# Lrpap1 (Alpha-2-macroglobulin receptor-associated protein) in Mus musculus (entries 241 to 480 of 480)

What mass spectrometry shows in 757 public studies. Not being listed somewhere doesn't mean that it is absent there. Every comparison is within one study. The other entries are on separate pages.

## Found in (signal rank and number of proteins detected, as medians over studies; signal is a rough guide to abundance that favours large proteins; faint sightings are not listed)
- ML-1 cells  rank 2200 of 7000 (1 study)
- Ba/F3 cells  rank 1900 of 4900 (3 studies, 790 to 2300)
- hepatoma cells  rank 2500 of 8600 (1 study)
- LLC cells  rank 2000 of 5500 (1 study)
- triceps brachii muscle  rank 1200 of 2000 (1 study)
- brown adipose tissue  rank 1900 of 4700 (8 studies, middle half 1800 to 2100)
- skeletal muscle fibers  rank 1200 of 1800 (1 study)
- motor cortex  rank 1300 of 2100 (1 study)
- CT26 cells  rank 1300 of 2100 (1 study)
- reticulocytes  rank 1300 of 2000 (1 study)
- spinal cord  rank 1700 of 3400 (4 studies, 1200 to 1800)
- KP-1 cells  rank 1800 of 3600 (1 study)
- cerebral microvessels  rank 1400 of 2300 (1 study)
- bone marrow  rank 2300 of 6200 (3 studies, 630 to 4000)
- RAW264.7 cells (Mus musculus with Streptococcus suis)  rank 1600 of 2800 (1 study)
- osteoclasts  rank 1800 of 3400 (1 study)
- MPC3 cells  rank 1500 of 2500 (1 study)
- proximal colon  rank 2300 of 5900 (1 study)
- calvaria  rank 2000 of 4600 (1 study)
- CD4+ T cells  rank 2600 of 7100 (7 studies, 1600 to 3300)
- natural killer cells  rank 2100 of 4600 (2 studies, 1600 to 2500)
- abscess interface (Mus musculus with Staphylococcus aureus)  rank 1400 of 2200 (1 study)
- ileum  rank 2400 of 6100 (1 study)
- jejunum  rank 2700 of 7600 (2 studies, 2200 to 3200)
- distal colon  rank 2400 of 6000 (1 study)
- Pfa1 cells  rank 2000 of 4100 (1 study)
- granulosa cells  rank 1800 of 3200 (1 study)
- intestinal epithelial cells  rank 2700 of 7300 (1 study)
- T cells  rank 2600 of 6800 (2 studies, 1600 to 3700)
- retinal progenitor cells  rank 2300 of 4700 (1 study)
- tail tendon  rank 1600 of 2300 (1 study)
- MutuDC cells  rank 2700 of 6400 (1 study)
- naive CD4+ T cells  rank 2200 of 4500 (1 study)
- pancreatic ductal adenocarcinoma xenograft (Homo sapiens with Mus musculus)  rank 1800 of 2800 (1 study)
- Hepa 1-6 cells  rank 2600 of 6100 (2 studies, 1600 to 3700)
- liver endothelial cells  rank 2200 of 4100 (1 study)
- bone marrow neutrophils  rank 2200 of 4000 (3 studies, 1600 to 2400)
- colon (Mus musculus with Citrobacter rodentium)  rank 2400 of 4700 (1 study)
- Hoxb8-FL cells  rank 1800 of 2600 (1 study)
- back skin  rank 2100 of 3600 (1 study)
- thymus  rank 3100 of 7900 (2 studies, 3000 to 3300)
- ventral tegmental area  rank 2000 of 3200 (1 study)
- KPK cells  rank 2200 of 3700 (1 study)
- sublingual gland  rank 2200 of 3900 (1 study)
- preCFU-E bone marrow progenitors  rank 2400 of 4400 (1 study)
- small intestine epithelium  rank 2500 of 4900 (1 study)
- CD8+ T cells  rank 2900 of 6600 (13 studies, middle half 1700 to 3700)
- preMegE bone marrow progenitors  rank 2400 of 4200 (1 study)
- B cells  rank 3000 of 6800 (2 studies, 2600 to 3400)
- corpus callosum  rank 2700 of 5100 (2 studies, 2600 to 2700)
- large intestine  rank 3200 of 7300 (1 study)
- blood myeloid cells  rank 2900 of 6000 (1 study)
- olfactory bulb  rank 2300 of 3600 (3 studies, 1600 to 2800)
- submandibular gland  rank 2400 of 3900 (1 study)
- small intestine  rank 3000 of 6000 (2 studies, 2900 to 3100)
- spleen T cells  rank 2200 of 3300 (1 study)
- activated B cells  rank 3500 of 7800 (2 studies, 3200 to 3800)
- activated CD4+ T cells  rank 2700 of 4400 (1 study)
- pancreatic cancer organoids  rank 3000 of 5100 (1 study)
- naive CD8+ T cells  rank 2800 of 4300 (1 study)
- lung adenocarcinoma cells  rank 3200 of 5500 (1 study)
- γδT17 cells  rank 3400 of 6100 (1 study)
- glomeruli  rank 4400 of 9700 (1 study)
- spleen B cells  rank 3400 of 5900 (2 studies, 3100 to 3700)
- pancreatic cancer cells  rank 3900 of 7100 (1 study)
- iKras PDAC cells  rank 3600 of 5100 (1 study)
- hippocampal graft (Homo sapiens with Mus musculus)  rank 4400 of 7600 (1 study)

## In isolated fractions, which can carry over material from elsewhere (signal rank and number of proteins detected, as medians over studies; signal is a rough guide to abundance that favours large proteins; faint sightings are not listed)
- bone marrow-derived dendritic cells, phagosomes  rank 30 of 2300 (1 study)
- kidney, nuclear extract  rank 83 of 7200 (1 study)
- adipocytes, extracellular vesicles  rank 73 of 1800 (1 study)
- mesothelial cells, membranes  rank 160 of 6000 (1 study)
- triceps brachii muscle, soluble fraction  rank 77 of 720 (1 study)
- bone marrow-derived macrophages, phagosomes  rank 170 of 2100 (1 study)
- J774 macrophages, light membranes  rank 280 of 3100 (1 study)
- kidney, integral membranes  rank 230 of 1700 (1 study)
- GT1-7 cells, light organelle pellet  rank 340 of 3500 (1 study)
- bone marrow, membranes  rank 530 of 8500 (1 study)
- macrophages, ribosomes  rank 220 of 1400 (1 study)
- primary myoblasts, cytoplasm  rank 360 of 3800 (1 study)
- GT1-7 cells, mitochondria  rank 360 of 3400 (1 study)
- liver, nuclear extract  rank 560 of 6500 (1 study)
- brain, extracellular vesicles  rank 330 of 2100 (1 study)
- brain microvessels, microvascular fragments  rank 690 of 9100 (1 study)
- primary hepatocytes, insoluble fraction  rank 340 of 2200 (1 study)
- embryonic stem cells, cell surface  rank 250 of 1000 (1 study)
- lung, extracellular vesicles  rank 410 of 2600 (1 study)
- liver, cytoplasm  rank 660 of 6600 (1 study)
- cerebellum, synaptic membranes  rank 450 of 3000 (1 study)
- MH-S cells, extracellular vesicles  rank 540 of 4300 (1 study)
- embryonic fibroblasts, membranes  rank 540 of 3700 (1 study)
- hippocampus, synaptic membranes  rank 490 of 2900 (1 study)
- lung, nuclear extract  rank 800 of 7400 (1 study)
- small intestinal epithelial cells, membranes  rank 760 of 6400 (1 study)
- brown adipocytes, mitochondria  rank 580 of 3200 (1 study)
- testis, 80S ribosomes  rank 380 of 1400 (1 study)
- embryonic stem cells, nuclear extract  rank 660 of 3800 (1 study)
- kidney, extracted fraction  rank 520 of 2300 (1 study)
- gonadal white adipocytes, culture medium  rank 920 of 6900 (1 study)
- C2C12 cells, cytoplasm  rank 930 of 6900 (1 study)
- prefrontal cortex, synaptic membranes  rank 640 of 3100 (1 study)
- iKras PDAC cells, RNA-bound proteins (OOPS interface)  rank 600 of 2600 (1 study)
- inferior colliculus, synaptosome-enriched P2 fraction  rank 850 of 4700 (1 study)
- pancreas, soluble fraction  rank 790 of 4000 (1 study)
- mesothelial cells, cytosol  rank 860 of 4200 (1 study)
- brain, membranes  rank 910 of 4600 (1 study)
- cortical neuron soma, soma  rank 1100 of 5800 (1 study)
- cerebral cortex, synaptoneurosomes  rank 1300 of 8600 (1 study)
- gastrocnemius muscle, soluble fraction  rank 980 of 4300 (1 study)
- striatum, synaptic membranes  rank 850 of 3000 (1 study)
- hippocampus, synaptosomes  rank 860 of 3000 (3 studies, 400 to 1600)
- embryonic stem cells, cytosol  rank 940 of 3300 (1 study)
- stem cells, chromatin  rank 1100 of 4300 (1 study)
- heart left ventricle, soluble fraction  rank 1100 of 3800 (1 study)
- cerebral cortex, synaptosomes  rank 1700 of 8100 (1 study)
- brain, synaptoneurosomes  rank 1300 of 4300 (1 study)

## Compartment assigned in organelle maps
- endoplasmic reticulum and golgi apparatus  E14TG2a cells
- endoplasmic reticulum  cortical neurons

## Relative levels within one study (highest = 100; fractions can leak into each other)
- blastocyst 100, germinal vesicle oocytes 32, metaphase II oocytes 29, morula 26, down to 1-cell embryo 23
- kidney 100, liver 28, brain 14
- kidney 100, lung 36, spleen 3, thymus 2
- MII oocytes 100, late 1-cell embryo 65, late 2-cell embryo 20
- blastocyst 100, MII oocytes 42, morula 36, late 1-cell embryo 23, down to late 2-cell embryo 7
- tendon 100, muscle-tendon junction 38, skeletal muscle 37
- BV-2 cells 100, cultured microglia 65, microglia 12
- kidney 100, liver 30, brain 27
- kidney 100, gonadal adipose tissue 56, liver 50, skeletal muscle 47, down to bone marrow 13
- dorsal root ganglion 100, dorsal spinal cord 42, sciatic nerve 41, paw skin 38
- fractions of 4T1 cells: motile vesicles 100, 2800 g pellet 22, blebbisomes 16, large extracellular vesicles 8, down to small extracellular vesicles 4

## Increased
- 8-cell embryo vs 4-cell embryo [mouse oocytes and preimplantation embryos]: 1.9-fold (n=3)
- obese vs lean mice, ultracentrifugation-isolated AdEVs [adipocyte-derived extracellular vesicles from epididymal white adipose tissue of male C57BL/6J mice, isolated by ultracentrifugation]: 2.5-fold (n=4)
- obese vs lean mice, SEC-isolated AdEVs [adipocyte-derived extracellular vesicles from epididymal white adipose tissue of male C57BL/6J mice, isolated by size-exclusion chromatography]: 1.8-fold (n=4)
- LPS and IL-4 (24 h) vs naive [CD19+ B cells sorted from lymph nodes of adult C57BL/6 mice]: 1.7-fold (n=3)
- anti-CD40 + IL-4 (40 h) vs naive [B cells purified from lymph nodes of adult C57BL/6 mice]: 2.5-fold (n=3)
- anti-IgM + anti-CD40 + IL-4 (40 h) vs naive [B cells purified from lymph nodes of adult C57BL/6 mice]: 2.1-fold (n=3)
- anti-IgM + IL-4 (40 h) vs naive [B cells purified from lymph nodes of adult C57BL/6 mice]: 2.1-fold (n=3)
- blastocyst vs full-grown oocyte [blastocysts from C57BL/6J female x PWK/PhJ male mice, cultured in vitro from 8-cell embryos vs full-grown oocytes of C57BL/6J female mice]: 1.7-fold (n=2)
- CD3/CD28 activation for 48 h vs non-stimulated, empty vector [primary CD4+ T cells from mice transduced with an empty vector]: 1.9-fold (n=4)
- CD3/CD28 stimulation for 48 h vs not stimulated, Foxk1 knockout [CD8+ T cells from wild-type mice]: 1.7-fold (n=4)
- neonatal vs normal-hearing adult [cochleae of male BALB/c mice vs cochleae of adult male BALB/c mice]: 2.6-fold (n=3)
- DSS-induced colitis vs healthy control [colon of adult C57BL/6 mice]: 1.7-fold (n=2)
- wild-type C. rodentium-attached cells (6 dpi) vs uninfected [EpCAM+ colonic epithelial cells sorted from distal colon of C57BL/6 mice]: 1.4-fold (n=3)
- CRM12 C. rodentium-attached cells (6 dpi) vs uninfected [EpCAM+ colonic epithelial cells sorted from distal colon of C57BL/6 mice]: 1.7-fold (n=3)
- lysolecithin lesion at 7 dpi vs no injection [corpus callosum of mice]: 1.8-fold (n=4)
- lysolecithin lesion at 14 dpi vs no injection [corpus callosum of mice]: 1.6-fold (n=5)
- 2iL to serum/LIF for 7 days vs 2iL [mouse E14Tg2a embryonic stem cells]: 1.5-fold (n=3)
- 2i + LIF medium vs serum + LIF medium [46C mouse embryonic stem cells]: 1.7-fold (n=2)
- Bud23 knockout (Mck-Cre) vs Cre-negative littermate control [hearts of 26-day-old Bud23 fl/fl mice]: 2.2-fold (n=3)
- Ssbp1 knockout vs control [ultrapure mitochondria isolated from hearts of 17-week-old mice]: 1.3-fold (n=5)
- heterozygous Chchd10 mutant knock-in vs wild type [heart tissue of mice]: 1.4-fold (n=4)
- AAV wild-type Rbm20 vs PBS, in wild-type mice [hearts of mice]: 1.4-fold (n=4)
- Rbm20-R636Q homozygous (DCM) vs wild type, both given PBS [hearts of mice]: 1.6-fold (n=4)
- hypoxia (10% O2) 48 h vs normoxia [mouse HL-1 cardiomyocyte cells]: 2.7-fold (n=3)
- wild-type Citrobacter rodentium infection vs uninfected [intestinal epithelial cells isolated from the colon of mice]: 1.5-fold (n=2)
- Slc33a1 knockout with empty vector vs Slc33a1 cDNA add-back [Slc33a1 knockout KPK mouse lung cancer cells]: 1.4-fold (n=3)
- DEN-induced tumor vs saline-treated liver [mitochondria isolated from liver of adult C3H/HeJ mice]: 2.2-fold (n=8)
- DEN-induced tumor vs nontumor tissue of DEN-treated mice [mitochondria isolated from liver of adult C3H/HeJ mice]: 3.2-fold (n=9)
- hepatocyte Tsc1 knockout with RagA GTP vs wild type [livers of adult female mice after 24 h fasting]: 1.4-fold (n=4)
- Nedd4-2 conditional knockout vs control, both on vehicle food [lungs of adult mice with doxycycline-inducible Nedd4-2 deletion in lung epithelial cells and littermate controls]: 1.5-fold (n=8)
- bleomycin vs saline, in Vcan heterozygous mice [lung tissue of mice]: 1.8-fold (n=3)
- IL-4 vs untreated [cultured primary mouse mast cells]: 2.1-fold (n=4)
- IgE and IL-4 vs untreated [cultured primary mouse mast cells]: 1.9-fold (n=4)
- IL-4 and IL-33 vs untreated [cultured primary mouse mast cells]: 2.4-fold (n=4)
- IgE, IL-4 and IL-33 vs untreated [cultured primary mouse mast cells]: 2.1-fold (n=4)
- day 21 vs day 7 of osteogenic differentiation [matrix vesicles isolated from extracellular matrix of MC3T3-E1 mouse osteoblast cultures]: 1.6-fold (n=3)
- APP NL-G-F knock-in vs wild type, 12 months old [CD11b-positive microglia isolated from cerebrum of mice]: 2.4-fold (n=3)
- morula vs 8-cell embryo [mouse oocytes and pre-implantation embryos, zona pellucida removed]: quantified only in Morula (n=2)
- morula vs 8-cell embryo [mouse oocytes and preimplantation embryos]: 2.4-fold (n=3)
- postnatal day 5 vs day 2 [oocytes isolated from mouse ovaries]: 1.6-fold (n=6)
- beta-cell Vps41 knockout vs floxed control [pancreatic islets of female mice]: 1.8-fold (n=3)
- beta-cell Atg7 knockout vs littermate control [islets of Langerhans from young adult mice]: 1.6-fold (n=3)
- ERK inhibitor (24 h) vs DMSO [primary myoblasts isolated from mouse gastrocnemius muscle and expanded in culture]: 2.2-fold (n=3)
- DMXAA (4 h) vs DMSO [serum-free conditioned medium of mouse RAW264.7 macrophage cells]: 5.3-fold (n=3)
- Pkp2 conditional knockout vs control [right ventricle of mice]: 1.4-fold (n=5)
- chronic hypoxia vs standard chow diet (normoxia) [right ventricle of adult mice]: 1.9-fold (n=4)
- zygotene vs leptotene spermatocytes [sorted male germ cells from mouse testis]: 1.7-fold (n=3)
- Mov10l1 conditional knockout vs littermate control [testes of adult mice]: 1.5-fold (n=5)
- NHWD870 (4 mg/kg, 3 weeks) vs untreated [testis of six-week-old male C57 mice]: 1.6-fold (n=3)

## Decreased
- trametinib plus nintedanib (3 days) vs untreated [secreted proteins in concentrated culture supernatant of mouse 9091 pancreatic cancer cells]: 1.9-fold (n=3)
- MYCi361 vs untreated, both activated [primary B cells from mouse lymph nodes]: 2.2-fold (n=3)
- FOXO inhibitor vs none, both under mTOR inhibitor for 5 days [single pre-implantation mouse embryos]: 1.9-fold (n=4)
- CPT1 inhibitor vs none, both under mTOR inhibitor for 5 days [single pre-implantation mouse embryos]: 1.9-fold (n=4)
- FOXO inhibitor vs none, both with L-carnitine under mTOR inhibitor for 5 days [single pre-implantation mouse embryos]: 2-fold (n=5)
- untreated culture for 12 h vs 0 h [cultured early preimplantation embryos of mice]: 2.7-fold (n=2)
- 48 h of epiblast-like cell induction vs untreated [mouse embryonic stem cells (E14TG2a) differentiated towards epiblast-like cells]: 2-fold (n=4)
- 72 h of epiblast-like cell induction vs untreated [mouse embryonic stem cells (E14TG2a) differentiated towards epiblast-like cells]: 2.1-fold (n=4)
- CHIR99021 only (PD0325901 withdrawn) for 1 day vs 2iL [mouse E14Tg2a embryonic stem cells]: 1.8-fold (n=3)
- epiblast-like cells (48 h differentiation) vs naive embryonic stem cells, both wild type [epiblast-like cells differentiated for 48 h from mouse J1 embryonic stem cells vs naive mouse J1 embryonic stem cells cultured in 2i/LIF]: 2.4-fold (n=3)
- COX10 knockout vs wild type [gastrocnemius muscle of adult male mice]: 2-fold (n=3)
- 48 h vs 0 h [mouse embryonic stem cell-derived gastruloids]: 1.5-fold (n=3)
- 72 h vs 0 h [mouse embryonic stem cell-derived gastruloids]: 1.7-fold (n=3)
- 96 h vs 0 h [mouse embryonic stem cell-derived gastruloids]: 1.6-fold (n=3)
- 120 h vs 0 h [mouse embryonic stem cell-derived gastruloids]: 1.9-fold (n=3)
- CCDC134 knockout vs control sgRen [Hoxb8-immortalized myeloid progenitors from C57BL/6 mice differentiated into macrophages in culture]: 1.6-fold (n=4)
- day 4 neutrophils vs day 0 progenitors, control cells [neutrophils differentiated from mouse Hoxb8 cells for 4 days vs mouse Hoxb8 cell-derived progenitors, before differentiation]: 1.9-fold (n=3)
- Kdm5b knockout pool vs wild type, both with 50 mM ethanol for 24 h [immortalized adult-derived mouse microglial (IMG) cells]: 2.1-fold (n=3)
- LPS (24 h) vs untreated [immortalized mouse macrophages (wild type)]: 1.6-fold (n=3)
- LPS (6 h) vs untreated, in MARCKS knockout cells [immortalized mouse macrophages with CRISPR MARCKS knockout]: 1.7-fold (n=3)
- LPS (24 h) vs untreated, in MARCKS knockout cells [immortalized mouse macrophages with CRISPR MARCKS knockout]: 1.8-fold (n=3)
- unilateral ureteral obstruction vs sham operation [kidney of adult mice]: 3.1-fold (n=5)
- late 1-cell embryo vs MII oocyte [mouse oocytes and preimplantation embryos]: 1.8-fold (n=3)
- late 2-cell embryos vs late 1-cell embryos [late 2-cell embryos of B6D2F1 mice vs late 1-cell embryos of B6D2F1 mice]: 3.2-fold (n=2)
- late 2-cell embryo vs late 1-cell embryo [mouse oocytes and preimplantation embryos]: 3.2-fold (n=3)
- 4 weeks vs 1 week of age [liver of C57BL/6J mice]: 1.6-fold (n=10)
- Suox knockout vs wild type [liver of mice]: 2-fold (n=5)
- liver-specific Lonp1 knockout vs wild type [liver of mice]: 1.6-fold (n=3)
- Ndufs4 knockout vs non-targeting control [allograft tumors of mouse melanoma cells grown in C57BL/6 mice]: 1.5-fold (n=4)
- valinomycin vs vehicle [mouse NIH-3T3 fibroblasts]: 2.8-fold (n=3)
- 24 h 2D culture of primary hepatocytes vs whole liver [primary hepatocytes isolated from liver of adult male C57BL/6NTac mice and 2D-cultured vs liver of adult male C57BL/6NTac mice]: 2.6-fold (n=8)
- smooth muscle-specific LRP1 knockout vs wild type [superior mesenteric artery of 14-week-old mice]: 1.9-fold (n=4)
- proximal tubule megalin deletion vs Cre-negative control, before cardiac arrest and CPR [24 h urine collections from adult LRP2(fl/fl);apoE-Cre mice]: 2.4-fold (n=2)

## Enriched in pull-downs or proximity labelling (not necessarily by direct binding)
- Twinkle-K320E-APEX2 vs empty vector [APEX2 proximity-labelling streptavidin pull-downs from mouse C2C12 myoblasts]: 2-fold (n=3)
- TurboID pull-down vs general negative control [TurboID streptavidin pull-downs from mouse embryonic fibroblast cells]: 2.3-fold (n=5)
- BirA*-LSD1 pull-down vs BirA*-NLS, before retinoic acid [streptavidin pull-downs from mouse embryonic stem cells stably expressing BirA* fusion proteins]: 2.6-fold (n=4)
- EU-labelled vs no-EU control, 2 h of NANOG degradation [EU-RNA click-chemistry pull-downs from mouse embryonic stem cells]: quantified only in EU 2 h (n=3)
- EU-labelled vs no-EU control, 6 h of NANOG degradation [EU-RNA click-chemistry pull-downs from mouse embryonic stem cells]: quantified only in EU 6 h (n=3)

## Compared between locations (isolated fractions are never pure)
- MoVes vs small EVs [extracellular vesicles from mouse 4T1 breast cancer cells]: 32-fold higher (n=3)
- MoVes vs large EVs [extracellular vesicles from mouse 4T1 breast cancer cells]: 11-fold higher (n=3)
- isolated brain endothelial cells vs full brain tissue [Mus musculus]: 2-fold higher (n=4)
- dorsal spinal cord vs dorsal root ganglia [Mus musculus]: 2.3-fold lower (n=6)
- BFP-positive vs reporter-negative cells [FACS-sorted cells from mouse embryonic stem cell-derived gastruloids]: 2-fold higher (n=3)
- RFP-positive vs reporter-negative cells [FACS-sorted cells from mouse embryonic stem cell-derived gastruloids]: 1.8-fold higher (n=3)
- kidney vs brain [Mus musculus]: 6.9-fold higher (n=2)
- kidney vs brain [Mus musculus]: 3.7-fold higher (n=2)
- kidney vs liver, ZT4 [Mus musculus nuclear extract]: 6-fold higher (n=3)
- kidney vs liver, ZT7 [Mus musculus nuclear extract]: 4.7-fold higher (n=3)
- kidney vs liver, ZT10 [Mus musculus nuclear extract]: 4-fold higher (n=3)
- liver vs brain [Mus musculus]: 2-fold higher (n=2)
- lung vs kidney [Mus musculus]: 3.3-fold lower (n=3)
- lung vs liver [Mus musculus membranes]: 1.9-fold lower (n=3)
- mesangial cells vs endothelial cells [Mus musculus]: 1.9-fold higher (n=5)
- sorted mast cells vs total peritoneal exudate cells [Mus musculus]: 3-fold lower (n=6)
- pDC vs cDC1 [Mus musculus]: 2.6-fold higher (n=4)
- pDC vs cDC2 [Mus musculus]: 1.6-fold higher (n=4)
- podocytes vs endothelial cells [Mus musculus]: 1.6-fold higher (n=5)
- tendon vs central muscle [soleus muscle of mice, dissected into parts]: 2.5-fold higher (n=4)
- tendon vs muscle-tendon junction [soleus muscle of mice, dissected into parts]: 2.4-fold higher (n=4)

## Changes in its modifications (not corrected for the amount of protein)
- S208 phosphorylation (P55302): chronic insulin vs untreated, both insulin-stimulated [mouse 3T3-L1 adipocytes differentiated in culture]: 3-fold higher (n=4)
- S53 phosphorylation (P55302): dexamethasone vs untreated, both insulin-stimulated [mouse 3T3-L1 adipocytes differentiated in culture]: 17-fold lower (n=4)
- S53 phosphorylation (P55302): dexamethasone vs untreated, both unstimulated [mouse 3T3-L1 adipocytes differentiated in culture]: 13-fold lower (n=4)
- Y203 phosphorylation (P55302): insulin (100 nM, 10 min) vs no insulin, in control cells [mouse 3T3-L1 adipocytes differentiated in culture]: 3-fold higher (n=6)